**Mus musculus Itga3 (Integrin alpha-3) [Q62470]**

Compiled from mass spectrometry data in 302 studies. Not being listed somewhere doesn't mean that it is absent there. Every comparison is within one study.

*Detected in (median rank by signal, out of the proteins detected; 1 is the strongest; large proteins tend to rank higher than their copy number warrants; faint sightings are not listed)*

  kidney glomerulus	rank 52 of 8800 (1 study)
  podocytes	rank 62 of 5500 (2 studies, 57 to 68)
  glomeruli	rank 120 of 9700 (1 study)
  glomerular endothelial cells	rank 200 of 4000 (1 study)
  glomerulus	rank 200 of 4200 (5 studies, 67 to 440)
  KP-1 cells	rank 230 of 3600 (1 study)
  mIMCD-3 cells	rank 300 of 5100 (2 studies, 260 to 340)
  cortical astrocytes	rank 380 of 6500 (1 study)
  mesangial cells	rank 310 of 3500 (1 study)
  LM3 cells	rank 410 of 5800 (1 study)
  iKras PDAC cells	rank 450 of 5100 (1 study)
  kidney medullary cells	rank 440 of 4200 (1 study)
  hepatoma cells	rank 640 of 8600 (1 study)
  thoracic aorta	rank 620 of 7900 (1 study)
  pancreatic cancer cells	rank 600 of 7100 (1 study)
  prostate	rank 460 of 3100 (2 studies, 420 to 490)
  bEnd.3 cells	rank 600 of 5300 (2 studies, 600 to 610)
  KPK cells	rank 540 of 3700 (1 study)
  lung	rank 640 of 5000 (20 studies, middle half 400 to 960)
  MPC3 cells	rank 470 of 2500 (1 study)
  Y1 cells	rank 590 of 3400 (1 study)
  small cell lung cancer cells	rank 770 of 5700 (1 study)
  AML12 cells	rank 660 of 4100 (3 studies, 640 to 1100)
  EpH4 cells	rank 450 of 1800 (1 study)
  renal proximal tubule cells	rank 490 of 2000 (1 study)
  MEF cells	rank 800 of 5100 (1 study)
  circle of Willis	rank 740 of 4000 (1 study)
  tenocytes	rank 930 of 6200 (1 study)
  MH22a cells	rank 950 of 6300 (1 study)
  lung adenocarcinoma cells	rank 900 of 5500 (1 study)
  intestinal crypts	rank 750 of 3800 (2 studies, 680 to 820)
  TtT/GF cells	rank 550 of 2000 (1 study)
  colon epithelium (Mus musculus with Citrobacter rodentium)	rank 980 of 6300 (1 study)
  spinal cord neural stem cells	rank 910 of 5400 (1 study)
  feces (microbial community with Mus musculus)	rank 350 of 750 (1 study)
  cortical thymic epithelial cells	rank 720 of 2900 (1 study)
  intestinal epithelial cells	rank 1100 of 7300 (1 study)
  granulosa cells	rank 760 of 3200 (1 study)
  aortic root	rank 670 of 2400 (1 study)
  GT1-7 cells	rank 820 of 3700 (1 study)
  C2C12 cells	rank 1100 of 6100 (2 studies, 800 to 1400)
  middle cerebral artery	rank 470 of 1100 (1 study)
  alveolar type 2 cells	rank 900 of 3700 (1 study)
  jejunum	rank 1100 of 5400 (3 studies, 930 to 1800)
  superior mesenteric artery	rank 750 of 2400 (1 study)
  lung endothelial cells	rank 460 of 900 (1 study)
  RIL-175 cells	rank 670 of 1900 (1 study)
  distal colon	rank 1200 of 6000 (1 study)
  lung tumor-derived cells	rank 670 of 1800 (1 study)
  reprogrammed hepatocytes	rank 980 of 3800 (1 study)
  small intestine epithelium	rank 1100 of 4200 (2 studies, 770 to 1300)
  kidney tubules	rank 1300 of 6100 (2 studies)
  brain endothelial cells	rank 1200 of 4900 (4 studies, 640 to 2100)
  intestine	rank 1500 of 7600 (3 studies, 650 to 1700)
  colon epithelial cells	rank 1200 of 4700 (5 studies, 320 to 2400)
  pancreatic cancer organoids	rank 1300 of 5100 (1 study)
  ileum	rank 1400 of 6100 (1 study)
  cerebral microvessels	rank 860 of 2300 (1 study)
  lung fibroblasts	rank 1600 of 7100 (1 study)
  intestinal villus	rank 600 of 1000 (1 study)
  Pfa1 cells	rank 1200 of 4100 (1 study)
  sperm	rank 1300 of 4200 (1 study)
  proximal colon	rank 1500 of 5900 (1 study)
  colon	rank 1300 of 3900 (9 studies, middle half 1100 to 1700)
  aorta	rank 1200 of 3600 (5 studies, 650 to 1700)
  aortic arch	rank 890 of 1900 (2 studies, 690 to 1100)
  embryonic fibroblasts	rank 1700 of 6400 (21 studies, middle half 1200 to 2500)
  NSC-34 cells	rank 1700 of 6300 (1 study)
  intestinal smooth muscle	rank 660 of 960 (1 study)
  C2C12 myotubes	rank 1600 of 5300 (2 studies, 1500 to 1600)
  cardiomyocytes	rank 1600 of 5500 (1 study)
  LLC cells	rank 1700 of 5500 (1 study)
  pancreatic islets	rank 1900 of 7200 (4 studies, 1500 to 2500)
  NIH-3T3 cells	rank 1800 of 5700 (5 studies, 1300 to 3000)
  Hepa 1-6 cells	rank 1800 of 6100 (2 studies, 1100 to 2600)
  Th17 cells	rank 1600 of 4600 (2 studies, 1500 to 1800)
  kidney	rank 1700 of 5100 (26 studies, middle half 1100 to 2100)
  stomach	rank 2100 of 7700 (3 studies, 1700 to 2500)
  mammary tumor cells	rank 1300 of 2800 (2 studies, 850 to 1800)
  lung tumor	rank 1800 of 5000 (2 studies, 740 to 2900)
  kidney (Mus musculus with Mouse kidney parvovirus)	rank 1200 of 2100 (1 study)
  muscle satellite cells	rank 1400 of 2700 (1 study)
  CLU177 cells	rank 1800 of 4100 (1 study)
  paw skin	rank 2300 of 6900 (2 studies, 1700 to 3000)
  skin	rank 2100 of 5400 (2 studies, 1600 to 2600)
  cecum	rank 1800 of 4200 (1 study)
  intestinal organoids	rank 2000 of 4600 (3 studies, 1700 to 2000)
  hippocampal neurons	rank 2500 of 7300 (2 studies, 1500 to 3500)
  fibroblasts	rank 2400 of 6400 (2 studies, 1500 to 3200)
  pulmonary artery smooth muscle cells	rank 1400 of 2200 (1 study)
  lung neutrophils	rank 1800 of 3800 (1 study)
  muscle	rank 1800 of 3500 (1 study)
  large intestine	rank 2600 of 7300 (1 study)
  gastruloids	rank 2200 of 5500 (1 study)
  submandibular gland	rank 1900 of 3900 (1 study)
  liver-recruited macrophages	rank 2000 of 4600 (1 study)
  colon (Mus musculus with Citrobacter rodentium)	rank 2100 of 4700 (1 study)
  pericytes	rank 2200 of 5000 (1 study)
  small intestine	rank 2500 of 6000 (2 studies, 2500 to 2600)
  calvarial osteoblasts	rank 2300 of 4800 (1 study)
  muscle stem cells	rank 2700 of 6900 (1 study)
  MIN6 cells	rank 3000 of 8300 (1 study)
  forebrain	rank 2900 of 7600 (1 study)
  sublingual gland	rank 2100 of 3900 (1 study)
  spleen	rank 3300 of 8300 (3 studies, 1600 to 4900)
  sciatic nerve	rank 3000 of 6800 (2 studies, 2900 to 3100)
  anterior presomitic mesoderm	rank 3200 of 7500 (1 study)
  somites	rank 3300 of 7500 (1 study)
  ovary	rank 3100 of 6900 (2 studies, 1400 to 4900)
  pancreas	rank 3300 of 7400 (2 studies, 3200 to 3300)
  primary myoblasts	rank 2700 of 5000 (2 studies, 1400 to 4100)
  posterior presomitic mesoderm	rank 3400 of 7400 (1 study)
  embryonic stem cells	rank 3000 of 5500 (18 studies, middle half 2600 to 3600)
  thalamus	rank 3800 of 8800 (1 study)
  cardiac outflow tract	rank 3200 of 6200 (1 study)
  thymus	rank 3700 of 7900 (2 studies, 3300 to 4000)
  CGR8 cells	rank 3200 of 6000 (1 study)
  dorsal root ganglion	rank 3800 of 7900 (3 studies, 3500 to 4500)
  gonadal adipose tissue	rank 3400 of 6400 (1 study)
  gastric epithelial cells	rank 3000 of 4400 (1 study)
  hepatocytes	rank 3800 of 7100 (2 studies, 2900 to 4700)
  head	rank 3400 of 5800 (1 study)
  primary neurons	rank 4300 of 9200 (1 study)
  cerebral cortex	rank 4000 of 7500 (2 studies, 3300 to 4600)
  cortex	rank 3800 of 6700 (1 study)
  cultured microglia	rank 4200 of 7000 (1 study)
  adipose tissue	rank 4000 of 6500 (1 study)
  visceral adipose tissue	rank 4700 of 8700 (1 study)
  liver	rank 4300 of 7300 (14 studies, middle half 3100 to 5100)
  cerebellum	rank 4100 of 6500 (4 studies, 2300 to 4600)
  hippocampus	rank 4400 of 7200 (2 studies, 3800 to 5100)
  retina	rank 4500 of 7500 (2 studies, 4200 to 4900)
  brain	rank 4500 of 7400 (7 studies, 1500 to 5200)
  brown adipose tissue	rank 4900 of 7900 (1 study)
  subcutaneous adipose tissue	rank 5200 of 8700 (1 study)
  ML-1 cells	rank 4800 of 7000 (1 study)
  mammary xenograft tumor (Homo sapiens with Mus musculus)	rank 5400 of 8300 (1 study)
  cortical neurons	rank 5800 of 8600 (1 study)
  striatum	rank 6100 of 8800 (1 study)

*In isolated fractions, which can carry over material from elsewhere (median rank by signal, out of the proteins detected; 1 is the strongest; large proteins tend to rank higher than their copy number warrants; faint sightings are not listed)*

  4T1 cells, small extracellular vesicles	rank 6 of 3300 (2 studies, 5 to 8)
  HCA1 hepatocellular carcinoma cells, extracellular vesicles	rank 10 of 560 (1 study)
  4T1 cells, big extracellular vesicles	rank 11 of 620 (1 study)
  4T1 cells, microvesicles	rank 11 of 460 (1 study)
  pancreatic cancer cells, cell surface	rank 17 of 590 (1 study)
  embryonic fibroblasts, cell surface	rank 17 of 570 (1 study)
  TKE2 cells, extracellular vesicles	rank 26 of 1200 (1 study)
  4T1 cells, extracellular vesicles	rank 28 of 1100 (1 study)
  dermal microvascular endothelial cells, extracellular vesicles	rank 52 of 3300 (1 study)
  K7M2 cells, extracellular vesicles	rank 50 of 700 (1 study)
  iKras PDAC cells, RNA-bound proteins (OOPS interface)	rank 91 of 2200 (1 study)
  embryonic stem cells, cell surface	rank 65 of 1000 (1 study)
  lung, extracellular vesicles	rank 120 of 2600 (1 study)
  small intestinal epithelial cells, membranes	rank 190 of 6400 (1 study)
  brain endothelial cells, extracellular vesicles	rank 180 of 4900 (1 study)
  67NR cells, extracellular vesicles	rank 64 of 510 (1 study)
  cultured cancer cell lines, extracellular vesicles	rank 110 of 1400 (1 study)
  lung, integral membranes	rank 140 of 2200 (1 study)
  GT1-7 cells, light organelle pellet	rank 220 of 3500 (1 study)
  intestine, integral membranes	rank 170 of 1900 (1 study)
  E0771 LM2 cells, plasma membrane	rank 240 of 3300 (1 study)
  GT1-7 cells, mitochondria	rank 250 of 3400 (1 study)
  lung, nuclear extract	rank 440 of 7400 (1 study)
  C2C12 cells, extracellular vesicles	rank 150 of 540 (1 study)
  small intestinal epithelial cells, cytosol	rank 560 of 4900 (1 study)
  urinary bladder, integral membranes	rank 350 of 1800 (1 study)
  SCLC cells, extracellular vesicles	rank 420 of 2300 (1 study)
  lung, soluble fraction	rank 390 of 1900 (1 study)
  lung, insoluble fraction	rank 430 of 2000 (1 study)
  brain endothelial cells, culture medium	rank 480 of 2000 (1 study)
  kidney, integral membranes	rank 470 of 1700 (1 study)
  intestinal organoids, mitochondria	rank 610 of 2700 (1 study)
  kidney, nuclear extract	rank 1000 of 7200 (1 study)
  mesothelial cells, membranes	rank 1100 of 6000 (1 study)
  T-cell blasts, T-cell immunological synaptosomes	rank 860 of 3300 (1 study)
  astrocytes, culture medium	rank 890 of 3400 (1 study)
  bone marrow neutrophils, neutrophil extracellular traps (Mus musculus with SFTS virus)	rank 1200 of 4200 (1 study)
  C2C12 cells, cytoplasm	rank 1600 of 6900 (1 study)
  liver, nuclear extract	rank 1800 of 6500 (1 study)

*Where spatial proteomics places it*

  plasma membrane	E14TG2a cells

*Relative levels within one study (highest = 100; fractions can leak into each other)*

  podocytes 100, glomerular endothelial cells 33, mesangial cells 24
  kidney 100, brain 35, liver 27
  lung 100, kidney 5
  kidney 100, brain 54, liver 28
  lung 100, kidney 30, stomach 20, large intestine 18, down to liver 5
  paw skin 100, sciatic nerve 98, dorsal root ganglion 54, dorsal spinal cord 36
  fractions of 4T1 cells: motile vesicles 100, small extracellular vesicles 34, 2800 g pellet 17, large extracellular vesicles 14, down to blebbisomes 10

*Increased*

  Compound 27 Elovl1 inhibitor (5 days) vs vehicle, in cytoplasmic fraction of bone marrow cells from INR leukemic mice co-cultured with bone marrow endothelial cells: 2.6x (n=3)
  Compound 27 Elovl1 inhibitor (7 days) vs vehicle, in membrane fraction of bone marrow cells from INR leukemic mice co-cultured with bone marrow endothelial cells: 1.8x (n=3)
  Igf2 GGCT motif deletion vs wild type, in C2C12 mouse myoblast cell lysates: 2.1x
  wild-type C. rodentium-attached cells (6 dpi) vs uninfected, in EpCAM+ colonic epithelial cells sorted from distal colon of C57BL/6 mice: 1.5x (n=3)
  CRM12 C. rodentium-attached cells (6 dpi) vs uninfected, in EpCAM+ colonic epithelial cells sorted from distal colon of C57BL/6 mice: 1.6x (n=3)
  Clpp knockout vs control, both with non-targeting siRNA, in immortalized mouse embryonic fibroblasts: 1.7x (n=3)
  24 h of epiblast-like cell induction vs untreated, in mouse embryonic stem cells (E14TG2a) differentiated towards epiblast-like cells: 3.7x (n=4)
  48 h of epiblast-like cell induction vs untreated, in mouse embryonic stem cells (E14TG2a) differentiated towards epiblast-like cells: 6.2x (n=4)
  72 h of epiblast-like cell induction vs untreated, in mouse embryonic stem cells (E14TG2a) differentiated towards epiblast-like cells: 5.9x (n=4)
  serum/LIF steady state vs 2iL ground state, in mouse E14Tg2a embryonic stem cells: 3.5x (n=3)
  epiblast-like stem cells (72 h) vs 2iL ground state, in mouse E14Tg2a embryonic stem cells: 1.9x (n=3)
  2iL to serum/LIF for 1 day vs 2iL, in mouse E14Tg2a embryonic stem cells: 3.9x (n=3)
  2iL to serum/LIF for 3 days vs 2iL, in mouse E14Tg2a embryonic stem cells: 1.6x (n=3)
  2iL to serum/LIF for 7 days vs 2iL, in mouse E14Tg2a embryonic stem cells: 2.7x (n=3)
  epiblast-like cells (48 h differentiation) vs naive embryonic stem cells, both wild type, in epiblast-like cells differentiated for 48 h from mouse J1 embryonic stem cells vs naive mouse J1 embryonic stem cells cultured in 2i/LIF: 8.7x (n=3)
  Kras G12D induction (doxycycline 24 h) vs uninduced, in RNA-crosslinked protein interface fraction (OOPS) of mouse iKras pancreatic ductal adenocarcinoma cells: 1.6x (n=6)
  Kras G12D induction (doxycycline 24 h) vs uninduced, in organic phase (non-RNA-bound) protein fraction (OOPS) of mouse iKras pancreatic ductal adenocarcinoma cells: 1.5x (n=8)
  unilateral ureteral obstruction vs sham operation, in kidney of adult mice: 7.5x (n=5)
  Pkd1nl/nl vs wild type, in extracted fraction of kidneys from mice: 3.8x (n=4)
  hepatocyte Tsc1 knockout vs wild type, in livers of adult female mice after 24 h fasting: 1.3x (n=4)
  hepatocyte-specific Atg7 knockout vs control, in cytoplasmic fraction of livers from 3-month-old C57BL/6 mice: 19x
  osmotic stress (sucrose 450 mosm/L, 24 h) vs control medium, both mock transfected, in mouse embryonic fibroblast (MEF) cells: 1.9x (n=5)
  day 3 vs day 1 after plating, Erk1 R84H, in NIH3T3 mouse fibroblast stable clones expressing human Erk1: 2.1x (n=3)
  8 weeks vs 4 weeks of age, in spleen of C57BL/6J mice: 1.6x (n=10)
  hypoxia vs normoxia, wild type, in murine T cells: 2.5x (n=4)

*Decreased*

  trametinib plus nintedanib (7 days) vs untreated, in secreted proteins in concentrated culture supernatant of mouse 9091 pancreatic cancer cells: 2.3x (n=3)
  high-fat diet vs normal chow diet, in aorta arch of adult male Ldlr-/- mice: 1.9x (n=5)
  high-fat diet vs regular chow diet, 6 months, in aorta of Ldlr-deficient mice: 2x (n=4)
  FOXO inhibitor vs none, both with L-carnitine under mTOR inhibitor for 5 days, in single pre-implantation mouse embryos: 2.3x (n=5)
  cycloheximide vs none, during 4.5 h anti-CD3 restimulation, Usp30 knockout, in in vitro activated cytotoxic T lymphocytes from mouse, maintained in IL-2: 2.3x (n=4)
  72 h vs 0 h, in mouse embryonic stem cell-derived gastruloids: 1.7x (n=3)
  96 h vs 0 h, in mouse embryonic stem cell-derived gastruloids: 2x (n=3)
  120 h vs 0 h, in mouse embryonic stem cell-derived gastruloids: 22x (n=3)
  48 h vs 0 h, in mouse embryonic stem cell-derived gastruloids: 11x (n=3)
  medium from Atg7 knockout adipocytes vs medium from wild type adipocytes, both on high-fat diet, in medium conditioned for 24 h by gonadal white adipose tissue adipocytes from high-fat-diet-fed mice: 2.6x (n=4)
  Slc33a1 knockout with empty vector vs Slc33a1 cDNA add-back, in Slc33a1 knockout KPK mouse lung cancer cells: 1.4x (n=3)
  high-fat diet with ethanol in drinking water vs untreated, in peptidisc membrane protein library from liver of mice: 11x (n=3)
  bleomycin vs saline, in Vcan heterozygous mice, in lung tissue of mice: 1.9x (n=3)
  bleomycin (21 days) vs PBS, in wild type, in lung of adult C57BL/6J mice: 1.6x (n=3)
  BB94 vs DMSO, in conditioned medium of cultured pancreatic cancer cells derived from KPCP mouse tumors: 2.2x (n=3)
  smooth muscle-specific LRP1 knockout vs wild type, in superior mesenteric artery of 14-week-old mice: 1.6x (n=4)
  IRE1 knockout vs wild type, in murine T cells: 1.9x (n=3)
  Stat3 S727 mutant vs wild type, in in vitro differentiated Th17 T cells from mouse: 4.8x (n=4)

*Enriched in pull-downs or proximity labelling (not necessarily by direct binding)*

  light irradiation (100 mA) vs no light, in biotin-labeled proteins enriched from mouse cerebellum after in vivo photo-proximity labeling with GRID2 nanobody Nb381-DBF and labeling reagent 1: quantified only in light 100 mA (n=2)
  light irradiation (100 mA) vs no light, in biotin-labeled proteins enriched from mouse cerebellum after in vivo photo-proximity labeling with GRID2 nanobody Nb381-DBF and labeling reagent 2: quantified only in light 100 mA (n=2)
  light irradiation (100 mA) vs no light, in biotin-labeled proteins enriched from mouse cerebellum after in vivo photo-proximity labeling with GRID2 nanobody Nb381-DBF and labeling reagent 3 (Hyd-PEG4-dBt): 3.3x (n=2)
  light irradiation (50 mA) vs no light, in biotin-labeled proteins enriched from mouse cerebellum after in vivo photo-proximity labeling with GRID2 nanobody Nb381-DBF and labeling reagent 3 (Hyd-PEG4-dBt): 8.3x (n=2)
  Nb381-DBF (GRID2-targeted) vs MBF-COOH photosensitizer, in biotin-labeled proteins enriched from mouse cerebellum after in vivo photo-proximity labeling with labeling reagent 2: quantified only in Nb381-DBF (n=2)
  Anxa1-Cre APEX2 pull-down vs Cre-negative control, Lrrk2 G2019S vehicle, in streptavidin pull-downs of APEX2-biotinylated proteins from the substantia nigra pars compacta of adult mice with Anxa1-Cre-targeted dopamine neurons: quantified only in G2019S vehicle (n=3)

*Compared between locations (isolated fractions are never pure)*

  big EVs vs small EVs, in Mus musculus 4T1 cells: 1.8x lower (n=3)
  MoVes vs small EVs, in extracellular vesicles from mouse 4T1 breast cancer cells: 3.3x higher (n=3)
  MoVes vs large EVs, in extracellular vesicles from mouse 4T1 breast cancer cells: 6x higher (n=3)
  brain capillary fraction vs whole brain lysate, in Mus musculus: 5.3x higher (n=4)
  isolated brain endothelial cells vs full brain tissue, in Mus musculus: 5.9x higher (n=4)
  distal vs proximal colon epithelium, in Mus musculus: 1.6x higher (n=4)
  villi vs crypts, both pair-fed, in Mus musculus: 1.8x higher (n=7)
  kidney vs brain, in Mus musculus: 2.8x higher (n=2)
  kidney vs brain, in Mus musculus: 1.8x higher (n=2)
  kidney vs liver, ZT7, in Mus musculus nuclear extract: 26x higher (n=3)
  kidney vs liver, ZT10, in Mus musculus nuclear extract: 7.5x higher (n=3)
  Lgr5-high cells vs Lgr5-low cells, in Mus musculus: 1.5x lower (n=12)
  liver vs brain, in Mus musculus: 2x lower (n=2)
  lung vs kidney, in Mus musculus: 18x higher (n=3)
  lung vs liver, ZT7, in Mus musculus nuclear extract: 140x higher (n=3)
  lung vs liver, ZT10, in Mus musculus nuclear extract: 65x higher (n=3)
  podocytes vs endothelial cells, in Mus musculus: 3x higher (n=5)
  TIS vs parental cell lysate, in Mus musculus T-cell blasts: 31x higher (n=3)
  exosomes vs parental cell lysate, in Mus musculus T-cell blasts: 16x higher (n=3)

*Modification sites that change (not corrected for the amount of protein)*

  S1044 phosphorylation (Q62470): HBSS starvation (1 h) vs fed DMEM, in ULK1-re-expressing cells, in ULK1/ULK2 double knockout mouse embryonic fibroblasts: 1.8x higher (n=5)